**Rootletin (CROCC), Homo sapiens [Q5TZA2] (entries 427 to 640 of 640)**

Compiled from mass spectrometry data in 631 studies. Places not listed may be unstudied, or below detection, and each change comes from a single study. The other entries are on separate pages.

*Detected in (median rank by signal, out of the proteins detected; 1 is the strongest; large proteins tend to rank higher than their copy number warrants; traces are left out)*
BT-20 cells; no. 3700 of 6000 (2 studies, 1900 to 5600)
iPSC-derived neurons; no. 4000 of 6900 (5 studies, 560 to 5600)
blastocyst; no. 3700 of 5800 (1 study)
placenta barrier model; no. 4100 of 7000 (1 study)
iPSC-derived endothelial cells; no. 4000 of 6700 (1 study)
HFFF2 cells; no. 4100 of 6700 (1 study)
AsPC-1 cells; no. 4100 of 6700 (1 study)
OCI-Ly1 cells; no. 4400 of 7900 (1 study)
LPS141 cells; no. 4100 of 6600 (1 study)
HAP1 cells; no. 4400 of 7400 (6 studies, 970 to 5500)
prostate cancer cells; no. 5100 of 9600 (1 study)
BT-549 cells; no. 4300 of 7000 (3 studies, 2400 to 4900)
SK-MEL-2 cells; no. 4200 of 6600 (1 study)
HEL92.1.7 cells; no. 4000 of 5800 (1 study)
double-positive cells; no. 4000 of 5800 (1 study)
liver sinusoidal endothelial cells; no. 4400 of 6800 (1 study)
cultured cancer cells; no. 5000 of 8300 (1 study)
Huh7 cells (Homo sapiens with Severe acute respiratory syndrome coronavirus 2); no. 4800 of 7600 (1 study)
1BR3-hTERT cells; no. 4700 of 7400 (1 study)
liver endothelial cells; no. 5100 of 8400 (1 study)
HFFF2 cells (Homo sapiens with Human betaherpesvirus 5); no. 4600 of 6800 (1 study)
lymphoma cell lines; no. 5300 of 9100 (1 study)
cardiac endothelial cells; no. 5100 of 8400 (1 study)
LX-2 cells; no. 4800 of 7300 (2 studies, 4600 to 5000)
articular chondrocytes; no. 4800 of 7200 (1 study)
breast; no. 4900 of 7300 (1 study)
QBI-293 cells; no. 4800 of 7000 (1 study)
HMC3 cells; no. 5200 of 8200 (1 study)
A2780 cells; no. 5000 of 7300 (1 study)
Flp-In T-REx 293 cells; no. 5400 of 8300 (1 study)
leukemic stem/progenitor cells; no. 5300 of 7800 (1 study)
endothelial colony forming cells; no. 5500 of 8300 (1 study)
kidney endothelial cells; no. 5600 of 8500 (1 study)
lung endothelial cells; no. 5600 of 8500 (1 study)
PSN1 cells; no. 5900 of 8900 (1 study)
blood outgrowth endothelial cells; no. 5800 of 8300 (1 study)
brain endothelial cells; no. 5900 of 8500 (1 study)
Merkel cell carcinoma xenograft tumor (Homo sapiens with Mus musculus); no. 6700 of 11000 (1 study)

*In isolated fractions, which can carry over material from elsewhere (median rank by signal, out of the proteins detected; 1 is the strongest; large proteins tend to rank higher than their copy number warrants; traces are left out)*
KE-37 cells, centrosomes; no. 3 of 3000 (1 study)
retina, RIPA buffer extract; no. 210 of 4600 (1 study)
bronchial epithelial cells, mucus; no. 200 of 4000 (1 study)
AGS cells, extracellular vesicles; no. 130 of 1400 (1 study)
nasal epithelial cells, mucus; no. 220 of 4000 (1 study)
AGS cells, extracellular vesicles (Homo sapiens with Helicobacter pylori); no. 140 of 1600 (1 study)
16HBE14o- cells, microvesicles; no. 240 of 3800 (1 study)
retina, lysis buffer extract; no. 270 of 4400 (1 study)
hippocampus, RIPA buffer extract; no. 310 of 4200 (1 study)
16HBE14o- cells, microvesicles (Homo sapiens with Mycobacteroides abscessus); no. 360 of 4500 (1 study)
colorectal cancer organoids, culture medium; no. 420 of 3700 (1 study)
SU-DHL-5 cells, chromatin; no. 400 of 3400 (1 study)
HCT116 cells, nucleus; no. 450 of 4100 (2 studies, 320 to 580)
NCCIT cells, membranes; no. 430 of 3400 (1 study)
bronchoalveolar lavage fluid, depleted of abundant proteins; no. 200 of 720 (1 study)
hippocampus, lysis buffer extract; no. 510 of 4300 (1 study)
BxPC-3 cells, culture medium; no. 430 of 2600 (1 study)
HEK293 cells, nucleoplasm; no. 600 of 3400 (1 study)
OMM2.5 cells, extracellular vesicles; no. 440 of 1600 (1 study)
iPSC-derived astrocytes, extracellular vesicles; no. 760 of 3600 (1 study)
Jurkat cells, extracellular vesicles; no. 930 of 4600 (1 study)
LS1034 cells, culture medium; no. 1100 of 5700 (1 study)
IMR-90 cells, insoluble fraction; no. 1400 of 7300 (1 study)
SW480 cells, culture medium; no. 1200 of 5100 (1 study)
BEAS-2B cells, nucleus; no. 1000 of 3600 (1 study)
U2OS cells, mitochondrial membranes; no. 1000 of 3600 (1 study)
cerebral cortex, microvessels; no. 1500 of 6100 (1 study)
foreskin fibroblasts, nucleus; no. 1300 of 4500 (1 study)
HBEC34-KT cells, culture medium; no. 1400 of 5000 (1 study)
HEK293 cells, mitochondria; no. 1500 of 5300 (2 studies, 900 to 2100)

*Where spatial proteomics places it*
cytoplasm; MRC-5 cells, fibroblasts

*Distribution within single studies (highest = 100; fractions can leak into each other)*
embryoid bodies 100, induced pluripotent stem cells 73, foreskin fibroblasts 51
induced pluripotent stem cells 100, RKO cells 37, HT-29 cells 28
SD-1 cells 100, Mono-Mac-6 cells 89, KG-1 cells 87, U-937 cells 67, down to HEL92.1.7 cells 14
SH-4 cells 100, A375 cells 76, SK-MEL-1 cells 70, SK-MEL-3 cells 42, down to RPMI-7951 cells 41
MOLT-17 cells 100, COG-LL-394h cells 93, Kasumi-10 cells 91, COG-LL-317 cells 90, down to P30-OHKUBO cells 36
P12-ICHIKAWA cells 100, MN-60 cells 84, ALL-PO cells 62, MOLT-16 cells 53, down to COG-LL-319h cells 7
SU.86.86 cells 100, KYSE-270 cells 65, COR-L24 cells 55, TT cells 32
2102Ep cells 100, embryonic stem cells 75
induced pluripotent stem cells 100, iPSC-derived endothelial cells 27, HUVEC 15
HCT116 cells 100, RPE1 cells 73, U2OS cells 63, HEK293T cells 48
A431 cells 100, K562 cells 74, SK-MEL-2 cells 62, LPS141 cells 61, down to SK-MEL-147 cells 40
Panc 10.05 cells 100, MIA PaCa-2 cells 69, HPAC cells 52, SW1990 cells 40, down to PANC-1 cells 13
gastric tumor tissue immune cells 100, gastric tumor tissue 40, gastric tumor stroma 11
fractions of HEK293T cells: SEC61b-positive ER membrane vesicles 100, microsomes 36, whole 33

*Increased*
human A549 lung adenocarcinoma cells; dexamethasone (1 µM, 48 h) vs untreated: 9.5-fold (n=4)
human ASC/TERT1 adipose-derived mesenchymal stem cells carrying an empty vector; osteogenic induction for 14 days vs growth medium (day 0), mock control cells: 1.9-fold (n=3)
human ASC/TERT1 adipose-derived mesenchymal stem cells carrying a control shRNA vector; osteogenic induction for 14 days vs growth medium (day 0), control shRNA cells: 2.2-fold (n=3)
human Calu-3 cells; SARS-CoV-2 infection (24 h) vs mock: 2.6-fold (n=3)
cultured human cells (FamB set); Torin vs DMSO: 1.4-fold (n=4)
human neocortex-derived neuroepithelial stem cell cultures; 30 days of differentiation vs undifferentiated stem cells: 4.4-fold (n=3)
human neocortex-derived neuroepithelial stem cell cultures; 60 days of differentiation vs undifferentiated stem cells: 9.1-fold (n=3)
human neocortex-derived neuroepithelial stem cell cultures; 90 days of differentiation vs undifferentiated stem cells: 8.9-fold (n=3)
human neocortex-derived neuroepithelial stem cell cultures; 120 days of differentiation vs undifferentiated stem cells: 2.3-fold (n=2)
human EW-3 Ewing sarcoma cells with doxycycline-inducible EWSR1-ERG shRNA; doxycycline-induced EWSR1-ERG knockdown vs untreated: 1.5-fold (n=3)
human HEK293T cells; chronic heat stress 39 °C for 4 days vs 37 °C, Hsp90α knockout: 1.9-fold (n=3)
human HEK293T cells; chronic heat stress 39 °C for 4 days vs 37 °C, Hsp90β knockout: 1.7-fold (n=3)
human HFF-1 foreskin fibroblasts; HCMV infection (72 h) vs mock, in ZAP knockout cells: quantified only in KO HCMV 72h (n=4)
human HL-60 acute myeloid leukemia cells; venetoclax-azacitidine resistant subline vs parental: quantified only in resistant (n=4)
human imBMEP-A immortalized bone marrow erythroid progenitor cells; day 7 vs day 0 of differentiation: 2.7-fold (n=8)
human induced pluripotent stem cells 201B7 vs human dermal fibroblasts HDF1388 in culture; iPSC 201B7 vs parental dermal fibroblasts: 1.7-fold (n=3)
chronically BRAF-inhibitor adapted human K029A melanoma cells; pitavastatin (24 h) vs DMSO, in LacZ-expressing cells: 1.5-fold (n=3)
immortalized human KM155C25 skeletal muscle satellite cells; differentiation day 2 (48 h) vs proliferating myoblasts (day -1): 1.5-fold (n=3)
immortalized human KM155C25 skeletal muscle satellite cells; differentiation day 3 (72 h) vs proliferating myoblasts (day -1): 1.4-fold (n=3)
immortalized human KM155C25 skeletal muscle satellite cells; differentiation day 4 (96 h) vs proliferating myoblasts (day -1): 1.3-fold (n=3)
human MCF7 breast cancer cells; long-term estrogen-deprived (LTED) vs parental, both serum-starved and unstimulated: 1.9-fold (n=3)
human primary myoblasts from quadriceps muscle; Zika virus Pf13 (48 h) vs mock-infected: quantified only in Pf13 48 h (n=3)
primary human myotubes differentiated in culture from skeletal muscle myoblasts in serum-free medium; IGF1 supplementation vs none, day 9 of differentiation: 1.7-fold (n=4)
primary human myotubes differentiated in culture from skeletal muscle myoblasts in serum-free medium; IGF1 supplementation vs none, day 10 of differentiation: 1.5-fold (n=4)
primary human myotubes differentiated in culture from skeletal muscle myoblasts in serum-free medium; day 10 vs day 1 of differentiation, with IGF1: 1.7-fold (n=4)
human PC-3 prostate cancer cells; long-term zinc treatment vs untreated: 1.5-fold (n=3)
human ReNcell neural stem cells differentiated into neurons; day 8 vs day 0 of neuronal induction, 2D culture: 1.6-fold (n=2)
human ReNcell neural stem cells differentiated into neurons; day 8 vs day 0 of neuronal induction, 3D culture: 1.3-fold (n=2)
human SEM B-cell acute lymphoblastic leukemia cells carrying an auxin-inducible degron on CTCF; CTCF degradation by IAA (48 h) vs untreated: 1.4-fold (n=3)
human SH-SY5Y neuroblastoma cells; differentiated vs undifferentiated, wild type: 1.6-fold (n=3)
human SKOV3-IP1 ovarian cancer cells; 500 nM decitabine vs untreated: 1.6-fold (n=3)
sputum of people with cystic fibrosis; ELX/TEZ/IVA treatment vs baseline before treatment: 1.8-fold (n=23)
human pluripotent stem cells differentiating into cerebral organoids; 8 days vs 0 min of differentiation: 1.5-fold (n=4)
laser-microdissected grey matter of temporal cortex from human post-mortem brain; semantic dementia vs non-demented controls: 2.5-fold (n=22)
formalin-fixed paraffin-embedded testis biopsies from men with azoospermia; hypospermatogenesis vs obstructive azoospermia with normal spermatogenesis: 1.8-fold (n=9)
formalin-fixed paraffin-embedded testis biopsies from men with azoospermia; Sertoli cell only syndrome vs obstructive azoospermia with normal spermatogenesis: 2.3-fold (n=9)

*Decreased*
human 22Rv1 prostate cancer cells; long-term zinc treatment vs untreated: 1.9-fold (n=3)
human 22Rv1 prostate cancer cells vs human RWPE-1 benign prostate epithelial cells; 22Rv1 prostate cancer cells vs benign RWPE-1 cells, both in MEM: 2-fold (n=3)
human A1847 ovarian cancer cells; thalidomide-degrader-resistant vs parental: 1.9-fold (n=4)
adrenal gland tissue from children; adrenocortical tumour vs normal adrenal tissue: 1.9-fold (n=32)
primary B cells isolated from human peripheral blood and cultured; EBV infection (2 days) vs uninfected: 1.5-fold (n=3)
primary B cells isolated from human peripheral blood and cultured; EBV infection (4 days) vs uninfected: 1.6-fold (n=3)
primary B cells isolated from human peripheral blood and cultured; EBV infection (7 days) vs uninfected: 1.5-fold (n=3)
primary B cells isolated from human peripheral blood and cultured; EBV infection (14 days) vs uninfected: 1.7-fold (n=3)
primary B cells isolated from human peripheral blood and cultured; EBV infection (28 days) vs uninfected: 2.3-fold (n=3)
surgically resected breast tissue from patients with triple-negative breast cancer; triple-negative breast tumor vs matched adjacent non-tumor tissue: 2.2-fold (n=9)
human C3A hepatocellular carcinoma cells; 3D culture vs 2D culture: 1.5-fold (n=3)
human clear cell renal cell carcinoma (ccRCC) cell line cells; STBD1 siRNA knockdown vs control siRNA: 1.5-fold (n=3)
10-week cortical organoids differentiated from human induced pluripotent stem cells vs human induced pluripotent stem cells (UCLiOO017-A-1 line); cortical organoids (IDMA medium) vs undifferentiated iPSCs: 8.2-fold (n=3)
esophageal biopsies from people; active eosinophilic esophagitis vs controls without active disease: 1.7-fold (n=15)
esophageal biopsies from humans; Barrett's esophagus vs normal esophagus: 6.9-fold (n=5)
laser-microdissected epithelial cells from human fallopian tube lesions and high-grade serous carcinoma; STIL vs FOXJ1-negative epithelium: 2.6-fold (n=8)
laser-microdissected epithelial cells from human fallopian tube lesions and high-grade serous carcinoma; p53 signature vs FOXJ1-negative epithelium: 3.1-fold (n=5)
laser-microdissected epithelial cells from human fallopian tube lesions and high-grade serous carcinoma; invasive carcinoma vs FOXJ1-negative epithelium: 6.7-fold (n=6)
patient-derived GNS166 glioma stem cells cultured as adherent neural stem cell cultures; 5 µM FRB44 vs untreated: 1.7-fold (n=4)
human GSC456 glioblastoma stem cells; YRDC knockdown vs control knockdown, both in high threonine medium: 1.4-fold (n=4)
culture medium of human HaCaT keratinocytes; V8 protease (24 h) vs vehicle control: 2.8-fold (n=5)
human HEK293 cells; FLAG-UPF3A overexpression vs wild type: quantified only in wild type (n=4)
mitochondria isolated from human HEK293 cells; GTPBP8 knockout vs wild type: 2-fold (n=3)
human HEK293T cells; MG132 vs DMSO in cysteine-free medium: 1.7-fold (n=4)
H9 human embryonic stem cells differentiating into induced neurons by NGN2 induction; day 1 vs day 0 of neuronal differentiation: 1.5-fold (n=2)
H9 human embryonic stem cells differentiating into induced neurons by NGN2 induction; day 2 vs day 0 of neuronal differentiation: 1.4-fold (n=2)
human iPSC-derived cells carrying doxycycline-inducible NGN2, cultured feeder-free; day 7 of neuronal induction vs undifferentiated iPSCs: 1.9-fold (n=3)
human iPSC-derived cells carrying doxycycline-inducible NGN2, cultured feeder-free; day 14 of neuronal induction vs undifferentiated iPSCs: 1.6-fold (n=3)
human iPSC-derived cardiomyocytes; day 60 vs day 5 of maturation, wild type: 3.8-fold (n=3)
human iPSC-derived cardiomyocytes; day 60 vs day 5 of maturation, cTnC D65A mutant: 5.4-fold (n=3)
human iPSC-derived endothelial cells vs human induced pluripotent stem cells; iPSC-derived endothelial cells (day 21) vs undifferentiated iPSCs: 3.5-fold (n=3)
human induced pluripotent stem cells differentiated into keratinocytes in culture; day 17 of differentiation vs day 0: 2-fold (n=5)
human KOLF2.1J iPSCs differentiated into neurons in culture; day 14 of neuronal differentiation vs undifferentiated iPSCs: 1.7-fold (n=5)
human KOLF2.1J iPSCs differentiated into neurons in culture; day 21 of neuronal differentiation vs undifferentiated iPSCs: 2.6-fold (n=5)
human KOLF2.1J iPSCs differentiated into neurons in culture; day 28 of neuronal differentiation vs undifferentiated iPSCs: 3.7-fold (n=5)
human NGN3-inducible iPSC-derived neurons (NGN3m line) differentiated in culture; day 1 vs day 0 of doxycycline-induced NGN3 differentiation: 2.1-fold (n=3)
human Ff-I01 iPSCs differentiated into hepatocyte-like cells in 2D culture; day 7 of differentiation vs day 0 iPSCs: 1.4-fold (n=3)
human Ff-I01 iPSCs differentiated into hepatocyte-like cells in 2D culture; day 9 of differentiation vs day 0 iPSCs: 1.5-fold (n=3)
human Ff-I01 iPSCs differentiated into hepatocyte-like cells in 2D culture; day 11 of differentiation vs day 0 iPSCs: 2-fold (n=3)
human Ff-I01 iPSCs differentiated into hepatocyte-like cells in 2D culture; day 13 of differentiation vs day 0 iPSCs: 2.2-fold (n=3); this study has 2 more such comparisons
human K029A melanoma cells; chronic BRAF-inhibitor resistant vs parental, both DMSO-treated: 3.4-fold (n=3)
human LNCaP prostate cancer cells vs human RWPE-1 benign prostate epithelial cells; LNCaP prostate cancer cells vs benign RWPE-1 cells, both in MEM: 3-fold (n=3)
human PANC-1 pancreatic cancer cells; RMC-7977 (168 h) vs DMSO: 1.7-fold (n=3)
formalin-fixed paraffin-embedded pancreas tissue from people; acinar cell carcinoma vs normal: quantified only in normal (n=9)
human PC3 prostate cancer cells vs human RWPE-1 benign prostate epithelial cells; PC3 prostate cancer cells vs benign RWPE-1 cells, both in MEM: 1.7-fold (n=3)
full-thickness skin biopsies from leg wounds of healthy older adults; 7 days after wounding vs 1 day after wounding: 1.4-fold (n=14)
human SW620 colorectal adenocarcinoma cells; Pladienolide B (1.5 nM, 48 h) vs untreated: 1.8-fold (n=3)
in vitro stimulated primary human T cells; chronic vs acute stimulation at day 6: 1.5-fold (n=3)
intact dorsal forebrain-enriched telencephalic organoids grown from human H9 embryonic stem cells; day 60 vs day 40: 1.4-fold (n=3)
human thymus tissue; type B3 thymoma vs type A thymoma: 2.5-fold (n=5)
urothelial bladder cancer tissue from patients; stage T2-T3 grade 3 vs stage Ta grade 1 tumours: 2.6-fold (n=6)

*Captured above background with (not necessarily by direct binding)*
anti-FLAG pull-downs from human HEK293T cells; FLAG-TTC30B pull-down vs untagged Cas9 control pull-down: quantified only in FLAG-TTC30B (n=6)
anti-FLAG pull-downs from human HEK293T cells, serum starved for 16 h; FLAG-TTC30B pull-down vs untagged control: quantified only in FLAG-TTC30B (n=6)
centrosome-bait immunoprecipitates from iPSC-derived human neurons (day 40); CDK5RAP2 pull-down vs no-antibody control: quantified only in CDK5RAP2 (n=4)
anti-telomere-factor ChIP pull-downs of crosslinked chromatin from human U2OS cells; ZBTB48 ChIP vs IgG ChIP: 37-fold (n=4)

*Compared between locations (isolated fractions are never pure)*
Homo sapiens; embryonal carcinoma cells vs foreskin fibroblasts: quantified only in EC cells (n=3)
microdissected layers of human developing neocortex; cortical plate vs ventricular zone: 2.2-fold lower (n=4, technical repeats)
Homo sapiens cultured cells; nucleus vs cytoplasm in mock-infected cells: 1.8-fold lower (n=4)
laser-capture microdissected formalin-fixed lung tissue from humans; epithelium overlying fibroblastic foci vs IPF alveoli: quantified only in IPF epithelium over foci (n=11)
laser-microdissected epithelial cells from human fallopian tube lesions and high-grade serous carcinoma; FOXJ1-positive vs FOXJ1-negative epithelium: 3.6-fold higher (n=25)
Homo sapiens; fibroblasts vs iPSCs: 1.4-fold lower (n=3)
Homo sapiens; immortalized HCMEC/D3 cells vs primary HBMVEC: 1.7-fold lower (n=3)
Homo sapiens; HT-29 cells vs iPSCs: 3.5-fold lower (n=3)
Homo sapiens; HUVECs vs iPSCs: 6.8-fold lower (n=3)
extracellular vesicles from conditioned medium of human Jurkat cells; 30,000 g pellet vs 10,000 g pellet: 1.9-fold higher (n=3)
extracellular vesicles from conditioned medium of human Jurkat cells; 100,000 g pellet vs 10,000 g pellet: 2-fold higher (n=3)
laser-microdissected formalin-fixed paraffin-embedded lung sections from people with idiopathic pulmonary fibrosis; blood vessels vs alveoli: 2.4-fold higher (n=3)
human neural stem cells; nucleus vs cytosol: 1.5-fold higher (n=4)
Homo sapiens; PC3 vs 22RV1 cells, both vehicle controls in full medium: quantified only in 22RV1 control (n=2)
Homo sapiens; RKO cells vs iPSCs: 2.7-fold lower (n=3)
Homo sapiens; SCC-25 cells vs HSC-6 cells: 2.7-fold lower (n=3)
Homo sapiens skeletal muscle; type II vs type I fibers, before training: 2.5-fold higher (n=12)
Homo sapiens; fibroblast-like synoviocytes vs mesenchymal stromal cells: 3.3-fold lower (n=5)

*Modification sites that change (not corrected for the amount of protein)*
S1451 phosphorylation (Q5TZA2): human DLD-1 cells; 10% serum (10 min) vs untreated: 2.1-fold lower (n=4)
S1451 phosphorylation (Q5TZA2): human NCI-H358 lung cancer cells; MRTX1257 (24 h) vs DMSO: 1.6-fold higher (n=4)
S1451 phosphorylation (Q5TZA2): human MIA PaCa-2 pancreatic cancer cells; MRTX1257 (24 h) vs DMSO: 1.4-fold higher (n=4)
S1451 and/or S1460 phosphorylation (Q5TZA2): human retinal pigment epithelial cells; USP7 inhibitor (4 h) vs untreated: 1.4-fold higher (n=2)
S1460 phosphorylation (Q5TZA2): human pancreatic ductal adenocarcinoma cells; copanlisib plus subasumstat (24 h) vs vehicle control (24 h): 2.2-fold higher (n=3)
S1460 phosphorylation (Q5TZA2): human pluripotent stem cells differentiating into cerebral organoids; 8 days vs 0 min of differentiation: 1.8-fold higher (n=4)
S1460 phosphorylation (Q5TZA2): human WTC11 induced pluripotent stem cells in pluripotency medium; hypertonic shock for 5 min vs untreated control: 3-fold higher (n=4)
S1619 phosphorylation (Q5TZA2): human HaCaT cells; 10% serum (10 min) vs untreated: 8-fold lower (n=4)
S1619 phosphorylation (Q5TZA2): human pluripotent stem cells differentiating into cerebral organoids; 8 days vs 0 min of differentiation: 1.6-fold higher (n=4)
S1660 phosphorylation (Q5TZA2): human pluripotent stem cells differentiating into cerebral organoids; 4 days vs 0 min of differentiation: 1.4-fold higher (n=4)
S1660 phosphorylation (Q5TZA2): human pluripotent stem cells differentiating into cerebral organoids; 8 days vs 0 min of differentiation: 1.6-fold higher (n=4)
S2009 phosphorylation (Q5TZA2): human cardiac myocytes (HCM) in culture; 10% serum (10 min) vs untreated: 5.1-fold lower (n=4)
S2009 phosphorylation (Q5TZA2): human ML-1 cells; 10% serum (10 min) vs untreated: 16-fold lower (n=4)
S2009 phosphorylation (Q5TZA2): human pluripotent stem cells differentiating into cerebral organoids; 8 days vs 0 min of differentiation: 1.7-fold higher (n=4)
S462 phosphorylation (Q5TZA2): human pluripotent stem cells differentiating into cerebral organoids; 8 days vs 0 min of differentiation: 1.4-fold higher (n=4)
S483 phosphorylation (Q5TZA2): human pancreatic ductal adenocarcinoma cells; copanlisib plus subasumstat (24 h) vs vehicle control (24 h): 3.1-fold higher (n=3)
S483 phosphorylation (Q5TZA2): human pluripotent stem cells differentiating into cerebral organoids; 8 days vs 0 min of differentiation: 1.7-fold higher (n=4)
S494 phosphorylation (Q5TZA2): human D425 medulloblastoma cells; Prostetin (250 nM, 1 h) vs DMSO, both stimulated with bFGF: 3.3-fold higher (n=3)
S494 phosphorylation (Q5TZA2): human DLD-1 cells; 10% serum (10 min) vs untreated: 1.6-fold lower (n=4)
S494 phosphorylation (Q5TZA2): human MIA PaCa-2 pancreatic cancer cells; MRTX1257 (24 h) vs DMSO: 1.3-fold higher (n=4)
S512 phosphorylation (Q5TZA2): human cardiac myocytes (HCM) in culture; 10% serum (10 min) vs untreated: 1.7-fold lower (n=4)
T492 phosphorylation (Q5TZA2): human DLD-1 cells; 10% serum (10 min) vs untreated: 1.6-fold lower (n=4)